## Acriflavine resistance protein A (BT_0304), Bacteroides thetaiotaomicron [Q8AB08]

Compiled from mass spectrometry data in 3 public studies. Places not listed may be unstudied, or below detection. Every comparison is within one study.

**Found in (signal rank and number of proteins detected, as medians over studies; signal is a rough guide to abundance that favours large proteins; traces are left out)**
* cultured cells | #1100 of 2000 (2 studies)

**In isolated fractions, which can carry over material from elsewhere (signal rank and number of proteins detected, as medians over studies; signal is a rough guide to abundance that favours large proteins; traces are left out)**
* cultured cells, membranes | #230 of 3200 (1 study)

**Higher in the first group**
* BT1221 (G6PDH) deletion vs wild type [whole cells of Bacteroides thetaiotaomicron VPI-5482]: 2.3x (n=6)
* rokA (glucokinase) deletion vs wild type [whole cells of Bacteroides thetaiotaomicron VPI-5482]: 1.6x (n=5)